Rattus norvegicus Cdk5rap1 – Mitochondrial tRNA methylthiotransferase CDK5RAP1

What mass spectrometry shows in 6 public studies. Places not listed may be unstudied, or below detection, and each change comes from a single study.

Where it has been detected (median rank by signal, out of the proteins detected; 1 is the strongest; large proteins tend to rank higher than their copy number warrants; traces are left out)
  heart ventricle [no. 350 of 2100 (1 study)]
  heart [no. 2800 of 6700 (1 study)]
  left ventricle [no. 2600 of 5400 (1 study)]
  right ventricle [no. 2800 of 5300 (1 study)]
  right atrium [no. 3200 of 5700 (1 study)]
  heart primordium [no. 3900 of 7200 (1 study)]
  primitive heart tube [no. 3900 of 7100 (1 study)]
  left atrium [no. 3500 of 5600 (1 study)]
  kidney tubules [no. 3700 of 5900 (1 study)]
  INS-1E cells [no. 6600 of 10000 (1 study)]

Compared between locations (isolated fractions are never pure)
  membrane fraction vs total lysate [Rattus norvegicus INS-1E cells]: 2.3-fold higher (n=3)
  left atrium vs left ventricle [heart tissue of rats]: 2-fold lower (n=3)